## Ipo5 Importin-5, Mus musculus (entries 1 to 257 of 515)

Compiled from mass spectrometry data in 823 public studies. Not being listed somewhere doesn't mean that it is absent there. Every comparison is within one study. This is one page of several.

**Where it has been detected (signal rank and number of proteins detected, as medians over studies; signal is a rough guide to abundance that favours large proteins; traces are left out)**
- lens fiber cells | #32 of 2300 (1 study)
- embryo head | #58 of 7400 (1 study)
- lens | #38 of 3100 (2 studies, 20 to 57)
- retinal progenitor cells | #48 of 4700 (1 study)
- B16-F10 cells | #77 of 7400 (1 study)
- muscle satellite cells | #47 of 2700 (1 study)
- immortalized macrophages | #64 of 4900 (1 study)
- blood progenitor cells | #100 of 8300 (1 study)
- TtT/GF cells | #50 of 2000 (1 study)
- testis | #80 of 4800 (10 studies, middle half 46 to 150)
- head | #90 of 5800 (1 study)
- spinal cord neural stem cells | #88 of 5400 (1 study)
- gastruloids | #86 of 5000 (1 study)
- somites | #130 of 7500 (1 study)
- B16 cells | #110 of 5600 (1 study)
- anterior presomitic mesoderm | #130 of 7500 (1 study)
- mini-oocytes | #120 of 6000 (1 study)
- activated splenocytes | #110 of 5000 (1 study)
- neocortex | #120 of 5100 (1 study)
- round spermatids | #130 of 6100 (2 studies, 120 to 140)
- posterior presomitic mesoderm | #140 of 7400 (1 study)
- LLC cells | #130 of 5500 (1 study)
- E0771 cells | #140 of 6000 (1 study)
- ML-1 cells | #150 of 7000 (1 study)
- cortical neurons (Mus musculus with West Nile virus) | #130 of 4800 (1 study)
- Ba/F3 cells | #140 of 4900 (3 studies, 85 to 150)
- pericytes | #150 of 5000 (1 study)
- neural stem cells | #140 of 3600 (4 studies, 120 to 280)
- fibroblasts | #200 of 6400 (2 studies, 150 to 240)
- activated B cells | #230 of 7800 (2 studies, 190 to 260)
- N9 microglia | #210 of 6300 (1 study)
- Th2 cells | #230 of 7200 (2 studies, 40 to 420)
- lymph node T cells | #240 of 7000 (1 study)
- AML cells | #230 of 5600 (1 study)
- embryonic stem cells | #220 of 4900 (26 studies, middle half 110 to 410)
- full-grown oocytes | #180 of 3200 (2 studies, 140 to 220)
- MPC3 cells | #160 of 2500 (1 study)
- activated CD4+ T cells | #220 of 4600 (2 studies)
- reticulocytes | #150 of 2000 (1 study)
- skin fibroblasts | #250 of 5400 (1 study)
- preosteoclasts | #260 of 5600 (1 study)
- neural progenitor cells | #170 of 2400 (3 studies, 55 to 360)
- C2C12 cells | #280 of 6100 (2 studies, 260 to 300)
- preCFU-E bone marrow progenitors | #240 of 4400 (1 study)
- lung fibroblasts | #310 of 7100 (1 study)
- bone marrow pro/pre-B cells | #240 of 4200 (1 study)
- cortical astrocytes | #230 of 3900 (2 studies, 200 to 270)
- 8-cell embryo | #170 of 1900 (4 studies, 130 to 480)
- cytotoxic T cells | #320 of 6600 (5 studies, 270 to 390)
- MutuDC cells | #320 of 6400 (1 study)
- blastocyst | #260 of 4200 (5 studies, 150 to 1000)
- pancreatic epithelial cells | #290 of 5400 (1 study)
- spermatogonia | #310 of 5900 (2 studies, 200 to 420)
- CT26 cells | #190 of 2100 (1 study)
- NSC-34 cells | #330 of 6300 (1 study)
- T-cell blasts | #270 of 4100 (1 study)
- T cells | #330 of 6100 (3 studies, 290 to 410)
- 2-cell embryo | #190 of 1800 (2 studies, 140 to 240)
- BV-2 cells | #350 of 6000 (5 studies, 92 to 600)
- preMegE bone marrow progenitors | #300 of 4200 (1 study)
- CLU177 cells | #300 of 4100 (1 study)
- 4-cell embryo | #200 of 1700 (4 studies, 150 to 540)
- NCU10K cells | #290 of 3600 (1 study)
- embryonic cerebral cortex | #390 of 6200 (2 studies, 320 to 460)
- cortical cultures (Mus musculus with Human alphaherpesvirus 1) | #320 of 4100 (1 study)
- CGR8 cells | #400 of 6000 (1 study)
- iKras PDAC cells | #370 of 5100 (1 study)
- 1-cell embryo | #230 of 2000 (2 studies, 200 to 270)
- spinal cord stem cell cultures | #360 of 4900 (1 study)
- germinal vesicle oocytes | #320 of 3800 (2 studies, 250 to 400)
- cortical projection neurons | #200 of 1400 (1 study)
- embryo | #390 of 5400 (2 studies, 84 to 700)
- liver sinusoidal endothelial cells | #430 of 6500 (1 study)
- fetal liver HSPCs | #330 of 3800 (1 study)
- cortical cultures | #360 of 4200 (1 study)
- metaphase II oocytes | #220 of 1600 (1 study)
- bEnd.3 cells | #410 of 5300 (2 studies, 210 to 610)
- pluripotent stem cells | #480 of 7000 (1 study)
- lymph node fibroblastic reticular cells | #300 of 2800 (1 study)
- tail tendon | #280 of 2300 (1 study)
- bone marrow monocytes | #370 of 4100 (1 study)
- IMG microglial cells | #510 of 7700 (2 studies, 360 to 660)
- granulosa cells | #330 of 3200 (1 study)
- NIH-3T3 cells | #390 of 4600 (8 studies, middle half 170 to 600)
- bone marrow inflammatory monocytes | #480 of 6700 (1 study)
- diaphragm | #460 of 6100 (1 study)
- LM3 cells | #450 of 5800 (1 study)
- lung tumor | #440 of 5500 (1 study)
- thymus | #530 of 7800 (3 studies, 250 to 640)
- embryonic fibroblasts | #420 of 4800 (26 studies, middle half 260 to 600)
- morula | #300 of 2400 (4 studies, 150 to 480)
- spermatocytes | #520 of 7000 (1 study)
- intestinal organoids | #420 of 4600 (3 studies, 280 to 440)
- calvarial osteoblasts | #440 of 4800 (1 study)
- MII oocytes | #390 of 3800 (4 studies, 160 to 660)
- Th17 cells | #430 of 4600 (2 studies, 250 to 620)
- lung adenocarcinoma cells | #480 of 5500 (1 study)
- KPK cells | #400 of 3700 (1 study)
- oocytes and preimplantation embryos | #340 of 2600 (1 study)
- cardiac outflow tract | #540 of 6200 (1 study)
- late 2-cell embryo | #500 of 5200 (2 studies, 430 to 570)
- back skin | #420 of 3600 (1 study)
- peripheral nerve | #380 of 2900 (1 study)
- Hoxb8 progenitor cells | #500 of 4800 (1 study)
- CD8+ T cells | #580 of 6500 (15 studies, middle half 280 to 930)
- osteoclasts | #430 of 3400 (1 study)
- Pfa1 embryonic fibroblasts | #320 of 1900 (1 study)
- cortico-hippocampal neurons | #460 of 3800 (1 study)
- tenocytes | #580 of 6200 (1 study)
- spleen | #590 of 6300 (12 studies, middle half 410 to 980)
- Hoxb8-FL cells | #380 of 2600 (1 study)
- pancreatic cancer organoids | #550 of 5100 (1 study)
- RAW264.7 cells | #550 of 5100 (4 studies, 390 to 1300)
- liver endothelial cells | #500 of 4100 (1 study)
- oocytes | #350 of 2000 (8 studies, middle half 220 to 550)
- embryonic heart ventricle | #180 of 500 (1 study)
- rectus femoris muscle | #420 of 2700 (1 study)
- forepaw | #480 of 3500 (1 study)
- RAW264.7 cells (Mus musculus with Streptococcus suis) | #440 of 2800 (1 study)
- ovary | #680 of 6900 (2 studies, 500 to 870)
- Pfa1 cells | #530 of 4100 (1 study)
- alveolar type 2 cells | #510 of 3700 (1 study)
- MH22a cells | #660 of 6300 (1 study)
- pre-B cells | #460 of 3000 (2 studies, 280 to 640)
- neural retina | #670 of 6200 (2 studies, 430 to 910)
- hippocampal slice culture | #360 of 1800 (1 study)
- late 1-cell embryo | #630 of 5200 (2 studies, 540 to 720)
- macrophages | #640 of 5500 (2 studies, 410 to 880)
- hippocampal neurons | #750 of 7300 (2 studies, 600 to 900)
- muscle | #520 of 3500 (3 studies, 500 to 600)
- medial prefrontal cortex | #440 of 2400 (1 study)
- MIN6 cells | #680 of 5600 (2 studies, 360 to 1000)
- thalamus | #650 of 5200 (2 studies, 440 to 860)
- activated T cells | #440 of 2300 (1 study)
- spleen T cells | #530 of 3300 (1 study)
- CD4+ T cells | #740 of 6600 (8 studies, middle half 560 to 840)
- ventral tegmental area | #520 of 3200 (1 study)
- spleen B cells | #720 of 5900 (2 studies, 560 to 870)
- bone marrow-derived macrophages | #560 of 3600 (13 studies, middle half 210 to 740)
- C2C12 myoblasts | #390 of 1700 (1 study)
- prefrontal cortex | #710 of 5600 (4 studies, 210 to 850)
- olfactory bulb | #580 of 3600 (3 studies, 440 to 1500)
- bone marrow neutrophils | #590 of 3700 (4 studies, 150 to 1200)
- triceps brachii muscle | #440 of 2000 (1 study)
- naive CD4+ T cells | #580 of 3500 (4 studies, 390 to 1000)
- Neuro-2a cells | #720 of 5200 (4 studies, 360 to 950)
- AML12 cells | #640 of 4100 (3 studies, 310 to 650)
- dendritic cells | #240 of 560 (1 study)
- BMA3.1A7 cells | #750 of 5500 (1 study)
- lacrimal gland | #390 of 1500 (1 study)
- gastric epithelial cells | #680 of 4400 (1 study)
- forebrain | #900 of 7600 (1 study)
- peritoneal mast cells | #720 of 4700 (1 study)
- proximal colon | #810 of 5900 (1 study)
- colon epithelium (Mus musculus with Citrobacter rodentium) | #830 of 6300 (1 study)
- mixed forebrain culture | #600 of 3300 (1 study)
- bone marrow | #540 of 2600 (5 studies, 460 to 790)
- Hoxb8-derived macrophages | #750 of 5100 (2 studies, 590 to 920)
- primary neurons | #750 of 5000 (2 studies, 300 to 1200)
- lung neutrophils | #670 of 4000 (2 studies, 470 to 870)
- heart left ventricle | #700 of 4200 (5 studies, 570 to 1400)
- distal colon | #830 of 6000 (1 study)
- bone marrow stromal cells | #310 of 800 (1 study)
- mast cells | #880 of 6600 (1 study)
- cortical neurons | #760 of 4900 (9 studies, middle half 500 to 890)
- leukemia stem cells | #870 of 6100 (2 studies, 790 to 950)
- induced regulatory T cells | #690 of 3800 (1 study)
- reprogrammed hepatocytes | #720 of 3800 (1 study)
- corpus callosum | #830 of 5100 (2 studies, 580 to 1100)
- pancreas | #980 of 7000 (3 studies, 100 to 1200)
- hematopoietic stem cells | #840 of 5100 (2 studies, 220 to 1500)
- pulmonary artery smooth muscle cells | #560 of 2200 (1 study)
- primary myoblasts | #840 of 5000 (2 studies, 480 to 1200)
- B cells | #920 of 6000 (3 studies, 150 to 930)
- colon epithelial cells | #810 of 4700 (5 studies, 280 to 1500)
- small mesenteric artery | #390 of 1100 (1 study)
- immortalized bone marrow-derived macrophages | #800 of 4400 (5 studies, 240 to 1800)
- skin | #890 of 5500 (2 studies, 700 to 1100)
- cancer-associated fibroblasts | #900 of 5500 (1 study)
- gonadal white adipocytes | #1100 of 7600 (1 study)
- kidney medullary cells | #790 of 4200 (1 study)
- natural killer cells | #830 of 4600 (2 studies, 800 to 860)
- cerebral cortex | #840 of 4500 (15 studies, middle half 670 to 1100)
- hypothalamus | #960 of 6000 (7 studies, 810 to 1700)
- naive CD8+ T cells | #860 of 4700 (2 studies, 760 to 950)
- C2C12 myotubes | #780 of 3800 (3 studies, 690 to 1100)
- cortex | #730 of 3400 (4 studies, 120 to 1000)
- forearm bone | #1000 of 6400 (1 study)
- extensor digitorum longus muscle | #740 of 3400 (2 studies, 480 to 1000)
- GT1-7 cells | #780 of 3700 (1 study)
- flexor digitorum brevis muscle | #520 of 1700 (1 study)
- colon | #760 of 3400 (11 studies, middle half 580 to 1100)
- MEF cells | #930 of 5100 (1 study)
- LSK hematopoietic stem and progenitor cells | #510 of 1500 (1 study)
- pancreatic islets | #990 of 5700 (6 studies, 700 to 1200)
- jejunum | #900 of 4500 (4 studies, 600 to 2500)
- spinal cord macrophages | #1200 of 8400 (1 study)
- glomeruli | #1300 of 9700 (1 study)
- femur | #1100 of 6200 (1 study)
- dorsal root ganglion | #1200 of 7900 (3 studies, 350 to 1700)
- hematopoietic progenitor cells | #1100 of 6600 (1 study)
- alveolar macrophages | #870 of 4000 (1 study)
- synovial fluid | #610 of 2000 (1 study)
- suprachiasmatic nucleus | #540 of 1500 (1 study)
- neuroblastoma tumor | #1300 of 8200 (2 studies, 400 to 2100)
- cultured microglia | #1200 of 7000 (1 study)
- heart | #860 of 3700 (31 studies, middle half 560 to 1100)
- sperm | #920 of 4200 (3 studies, 690 to 1000)
- J774A.1 cells (Mus musculus with Mycobacterium smegmatis) | #290 of 430 (1 study)
- stomach | #1200 of 7700 (3 studies, 1200 to 1300)
- frontal cortex | #1100 of 5400 (2 studies, 470 to 1700)
- splenic CD4+ T cells | #600 of 1700 (1 study)
- pelvis | #1100 of 6100 (1 study)
- cultured hippocampal neurons | #970 of 4400 (1 study)
- hippocampus | #980 of 4300 (40 studies, middle half 740 to 1300)
- bone marrow-derived dendritic cells | #800 of 2900 (2 studies, 700 to 890)
- RIL-175 cells | #650 of 1900 (1 study)
- heart infarct border zone | #810 of 2900 (1 study)
- mIMCD-3 cells | #1100 of 5100 (2 studies, 550 to 1600)
- aortic arch | #620 of 1700 (1 study)
- podocytes | #1100 of 5500 (2 studies, 1000 to 1200)
- soleus muscle | #890 of 3500 (8 studies, middle half 530 to 1000)
- lung | #1100 of 5700 (19 studies, middle half 810 to 1600)
- striatum | #1100 of 5400 (8 studies, middle half 960 to 1300)
- cardiomyocytes | #650 of 1800 (3 studies, 620 to 850)
- brain | #1000 of 4700 (44 studies, middle half 730 to 1300)
- 3T3-L1 adipocytes | #840 of 3000 (1 study)
- J774A.1 cells | #880 of 3200 (2 studies, 270 to 1500)
- intestinal crypt (Paneth cell-enriched) | #490 of 1000 (1 study)
- cecum | #1000 of 4200 (1 study)
- paw skin | #1300 of 6900 (2 studies, 980 to 1700)
- midbrain | #1100 of 5100 (1 study)
- lineage-negative bone marrow cells | #1000 of 4000 (1 study)
- small cell lung cancer cells | #1200 of 5700 (1 study)
- hepatoma cells | #1500 of 8600 (1 study)
- γδT17 cells | #1300 of 6100 (1 study)
- large intestine | #1400 of 7300 (1 study)
- skeletal muscle | #930 of 3200 (16 studies, middle half 530 to 1200)
- epididymal white adipose tissue | #1200 of 5500 (4 studies, 680 to 1700)
- peritoneal exudate cells | #1100 of 4700 (1 study)
- bone marrow-derived dendritic cells (Mus musculus with Murine coronavirus) | #840 of 2600 (1 study)
- intestinal epithelial cells | #1400 of 7300 (1 study)
- ileum | #660 of 1600 (3 studies, 430 to 720)
- sciatic nerve | #1300 of 5500 (6 studies, 180 to 2100)
- cone photoreceptors | #580 of 1100 (1 study)
- microglia | #1300 of 5600 (10 studies, middle half 770 to 1500)
- left ventricle | #1200 of 4700 (6 studies, 890 to 1700)
- calvaria | #1200 of 4600 (1 study)
- marginal zone B cells | #1200 of 4900 (1 study)
- splenic marginal zone B cells | #1200 of 4900 (1 study)
- retina | #970 of 3000 (16 studies, middle half 590 to 1100)
- muscle stem cells | #1400 of 5900 (2 studies, 770 to 1900)
- astrocytes | #1500 of 6800 (2 studies, 1100 to 1800)
- gastrocnemius muscle | #1100 of 3800 (4 studies, 910 to 1200)
- bone marrow-derived macrophages (Mus musculus with Mycobacterium avium) | #830 of 2100 (1 study)
- monocytic MDSCs | #780 of 1900 (1 study)
- pancreatic cancer cells | #1500 of 7100 (1 study)